**cwp19, Cell surface protein cwp19 in Clostridioides difficile**

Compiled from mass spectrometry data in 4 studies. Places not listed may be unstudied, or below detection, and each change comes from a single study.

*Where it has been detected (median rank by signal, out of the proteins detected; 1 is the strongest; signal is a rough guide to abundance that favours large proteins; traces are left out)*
  cultured cells; no. 490 of 1600 (3 studies, 460 to 570)

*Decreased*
  Clostridioides difficile 630 grown anaerobically in mGAM medium; co-culture with Agathobacter rectalis vs mono-culture: 6.8-fold (n=4)
  spores of Clostridioides difficile 630 vs vegetative cells of Clostridioides difficile 630 grown in culture; spores vs vegetative cells: 14-fold (n=3)